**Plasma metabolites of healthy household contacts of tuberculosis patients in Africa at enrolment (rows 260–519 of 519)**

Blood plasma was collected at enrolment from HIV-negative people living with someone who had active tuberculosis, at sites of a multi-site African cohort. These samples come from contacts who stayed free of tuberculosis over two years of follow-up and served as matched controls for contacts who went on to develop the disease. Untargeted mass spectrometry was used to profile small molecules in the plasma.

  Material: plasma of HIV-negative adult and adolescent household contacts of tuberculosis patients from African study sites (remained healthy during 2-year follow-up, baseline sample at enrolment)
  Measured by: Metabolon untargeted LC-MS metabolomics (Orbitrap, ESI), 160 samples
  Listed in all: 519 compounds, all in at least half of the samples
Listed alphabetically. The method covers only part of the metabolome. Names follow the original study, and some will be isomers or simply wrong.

Histidine; Histidylalanine; Histidylphenylalanine; Histidyltryptophan; Homoarginine; Homocitrulline; Homostachydrine (tentative); Hydroquinone sulfate; Hyocholic acid; Hypoxanthine; Imidazoleacetic acid; Imidazolelactic acid.
Imidazolepropionic acid; Indole-3-carboxylic acid; Indoleacetic acid; Indoleacetylglutamine; Indolelactic acid; Indolepropionic acid; Indoxyl sulfate; Inosine; Inositol 1-phosphate; Isobutyrylcarnitine; Isobutyrylglycine; Isoleucine.
Isoleucylthreonine; Isoleucylvaline; Isovaleric acid; Isovalerylcarnitine; Kynurenic acid; Kynurenine; Lactic acid; Lathosterol; Leucine; Leucylphenylalanine; Leukotriene B4; Leukotriene B5.
Levulinic acid; Linoleic acid; LPA 18:1; LPA 20:4; LPC 14:0; LPC 14:0 (tentative); LPC 15:0 (tentative); LPC 16:0; LPC 16:0 (tentative); LPC 16:1 (tentative); LPC 17:0; LPC 17:0 (tentative).
LPC 18:0; LPC 18:1 (tentative); LPC 18:2; LPC 18:2 (tentative); LPC 18:3 (tentative); LPC 19:0; LPC 20:0; LPC 20:1 (tentative); LPC 20:2 (tentative); LPC 20:3 (tentative); LPC 20:4 (tentative); LPC 20:5 (tentative).
LPC 22:5 (tentative); LPC 22:6 (tentative); LPE 16:0; LPE 16:0 (tentative); LPE 17:0 (tentative); LPE 18:0; LPE 18:0 (tentative); LPE 18:1; LPE 18:1 (tentative); LPE 18:2 (tentative); LPE 20:3 (tentative); LPE 20:4 (tentative).
LPE 20:5 (tentative); LPE 22:6 (tentative); LPE P-16:0 (tentative); LPE P-18:1 (tentative); LPG 16:0 (tentative); LPG 18:0; LPG 18:1 (tentative); LPI 16:0 (tentative); LPI 18:0; LPI 18:0 (tentative); LPI 18:1 (tentative); LPI 18:2 (tentative).
LPI 20:4 (tentative); LPS 18:0 (tentative); Lysine; Malic acid; Mannitol; Mannose; Methionine; Methyl glucopyranoside; Methyl indole-3-acetate; Methyl palmitate; Methylnaphthyl sulfate (tentative); MG 14:0.
MG 16:0; MG 18:1; MG 18:2; MG 18:3; MG 20:4; MG 22:6; myo-Inositol; Myristic acid; N-Acetyl-2-aminooctanoic acid; N-Acetyl-beta-alanine; N-Acetylalanine; N-Acetylarginine.
N-Acetylaspartic acid; N-Acetylaspartylglutamic acid; N-Acetylcarnosine; N-Acetylglutamic acid; N-Acetylglutamine; N-Acetylglycine; N-Acetylhistidine; N-Acetylisoleucine; N-Acetylleucine; N-Acetylmethionine; N-Acetylneuraminic acid; N-Acetylphenylalanine.
N-Acetylputrescine; N-Acetylserine; N-Acetylthreonine; N-Acetyltryptophan; N-Acetyltyrosine; N-delta-Acetylornithine; N-Formylmethionine; N-Methylproline; N-Octanoylglycine; N-Oleoyltaurine; N-Palmitoyl glycine; N1-Methyl-2-pyridone-5-carboxamide.
N2,N2-Dimethylguanosine; N4-Acetylcytidine; N6,N6,N6-Trimethyllysine; N6-Acetyllysine; N6-Carbamoylthreonyladenosine; N6-Methyladenosine; Nicotinamide; Nonadecanoic acid; o-Cresol sulfate; O-Methylcatechol sulfate; O-Sulfotyrosine; Octadecanedioic acid.
Oleic acid; Oleoyl ethanolamide; Ornithine; p-Cresol sulfate; Palmitic acid; Palmitoleic acid; Palmitoyl ethanolamide; Pantothenic acid; Paraxanthine; Pentadecanoic acid; Phenol sulfate; Phenylacetylglutamine.
Phenylalanine; Phenylalanylglutamic acid; Phenylalanylleucine; Phenylalanylmethionine; Phenylalanylphenylalanine; Phenylalanylproline; Phenylalanyltryptophan; Phenylalanylvaline; Phenylcarnitine (tentative); Phenyllactic acid; Phenylpyruvic acid; Phosphate.
Pipecolic acid; Piperine; Pregnane steroid monosulfate (tentative); Pregnanediol-3-glucuronide; Pregnenediol disulfate (tentative); Pregnenolone sulfate; Pro-Hyp-Pro; Proline; Prolylglycine; Propionylglycine; Propylene glycol; Pseudouridine.
Pyroglutamic acid; Pyroglutamine (tentative); Pyroglutamylglutamine; Pyroglutamylglycine; Pyroglutamylisoleucine; Pyroglutamylphenylalanine (tentative); Pyroglutamylproline (tentative); Pyruvic acid; Quinic acid; Riboflavin; Ribose; Ribulose.
S-Adenosylhomocysteine; S-Methylcysteine; Salicylic acid; Salicyluric acid; Sarcosine; scyllo-Inositol; Serine; Serylleucine; Serylthyrosine; SM 18:1;O2/18:0; SM with a 16:0 acyl chain; Sorbitol.
Sphinganine; Sphingosine; Sphingosine 1-phosphate; Stachydrine; Stearic acid; Stearidonic acid; Suberic acid; Succinic acid; Succinylcarnitine; Sulfate (tentative); Tartaric acid; Tartronic acid.
Taurine; Taurochenodeoxycholic acid; Taurocholenate sulfate; Taurocholic acid; Taurodeoxycholic acid; Taurolithocholic acid 3-sulfate; Tauromuricholic acid; Tetradecanedioic acid; Theobromine; Theophylline; Thioproline; Threitol.
Threonic acid; Threonine; Threonylleucine; Threonylphenylalanine; Thymol sulfate; Thyroxine; trans-4-Hydroxyproline; Trigonelline; Trimethylamine N-oxide; Tryptophan; Tryptophan betaine; Tryptophylasparagine.
Tryptophylglutamic acid; Tryptophylglycine; Tyrosine; Undecanedioic acid; Uracil; Urea; Uric acid; Uridine; Urobilin; Urocanic acid; Ursodeoxycholic acid; Valine.
Valylleucine; Valylphenylalanine; Vanillylmandelic acid; Xanthine; Xanthosine; Xylitol; Xylonic acid; Xylose.